# Zea mays LOC100216896, 40S ribosomal protein S14 [B4FKA4]

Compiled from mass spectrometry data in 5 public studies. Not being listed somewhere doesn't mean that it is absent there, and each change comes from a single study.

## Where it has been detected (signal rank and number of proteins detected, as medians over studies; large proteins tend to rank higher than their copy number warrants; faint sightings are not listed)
• root | no. 3300 of 5200 (1 study)

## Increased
• callus induced in culture from immature zygotic embryos of maize Tuxpeño VS-535 vs immature zygotic embryos of maize Tuxpeño VS-535; callus induced from immature embryo (one month) vs immature embryo: 1.6-fold (n=3)
• callus induced in culture from mature zygotic embryos of maize Tuxpeño VS-535 vs mature zygotic embryos of maize Tuxpeño VS-535; callus induced from mature embryo (one month) vs mature embryo: 2-fold (n=3)
• leaves of popcorn maize seedlings of the osmotic-tolerant inbred line 1824-2; PEG osmotic stress vs control in tolerant line: quantified only in Tolerant PEG (n=3)
• leaves of popcorn maize seedlings of the osmotic-sensitive inbred line 1877-3; PEG osmotic stress vs control in sensitive line: quantified only in Sensitive PEG (n=3)

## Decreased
• leaves of drought-sensitive popcorn inbred line L61 (Zea mays var. everta); water stress vs well-watered: 4-fold (n=3)

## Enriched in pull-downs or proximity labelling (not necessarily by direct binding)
• streptavidin pull-downs from shoot apices of maize plants treated with biotin vs streptavidin pull-downs from shoot apices of maize non-transgenic plants treated with biotin; BAM1D-TurboID pull-down vs non-transgenic pull-down: quantified only in BAM1D-Turbo (n=3)